== rpsG, Small ribosomal subunit protein uS7 in Bacillus subtilis ==

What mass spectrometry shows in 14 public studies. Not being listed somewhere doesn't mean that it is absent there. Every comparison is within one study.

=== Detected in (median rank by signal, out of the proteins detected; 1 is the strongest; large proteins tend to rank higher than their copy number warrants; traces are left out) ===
* cultured cells  no. 30 of 1600 (9 studies, middle half 20 to 110)
* spores  no. 190 of 1500 (2 studies, 180 to 200)
* spores and germinating cells  no. 520 of 1500 (1 study)

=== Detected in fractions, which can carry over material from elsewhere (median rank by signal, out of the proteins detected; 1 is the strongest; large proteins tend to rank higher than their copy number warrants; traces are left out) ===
* cultured cells, soluble fraction  no. 19 of 1700 (1 study)
* cultured cells, cytosol  no. 23 of 930 (2 studies, 8 to 38)

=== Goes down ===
* 3% ethanol (60 min) vs untreated [Bacillus subtilis PY79 wild-type cells]: 1.9-fold (n=3)
* 3% ethanol (60 min) vs untreated, in stressosome deletion strain [Bacillus subtilis PY79 cells with clean deletion of rsbRA-rsbS and all other stressosome components]: 1.7-fold (n=3)
* 3% ethanol (60 min) vs untreated, in rsbRA/rsbS stop-codon strain [Bacillus subtilis PY79 cells with stop codons in rsbRA and rsbS and deletion of other stressosome components]: 1.6-fold (n=3)
* 60 min at 54 °C vs before heat shock, wild type [Bacillus subtilis cultures grown in LB medium at 37 °C]: 1.7-fold (n=3)
* 60 min at 54 °C vs before heat shock, ymcA deletion [Bacillus subtilis cultures grown in LB medium at 37 °C]: 1.6-fold (n=3)
* transition phase vs late exponential phase, wild type [Bacillus subtilis 168 cells grown in LB]: 1.9-fold (n=4)